dihydrolipoyllysine-residue acetyltransferase (C4B63_57g75) in Trypanosoma cruzi

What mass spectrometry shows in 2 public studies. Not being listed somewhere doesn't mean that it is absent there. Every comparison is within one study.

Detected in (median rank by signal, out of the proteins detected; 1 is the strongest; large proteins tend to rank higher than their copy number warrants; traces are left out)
* cultured cells (Trypanosoma cruzi with Rattus norvegicus) | no. 220 of 3100 (1 study)
* cultured cells | no. 300 of 3200 (1 study)

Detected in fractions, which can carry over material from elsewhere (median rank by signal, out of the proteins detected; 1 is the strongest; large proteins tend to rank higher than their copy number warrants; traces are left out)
* cultured cells, soluble fraction | no. 160 of 2000 (1 study)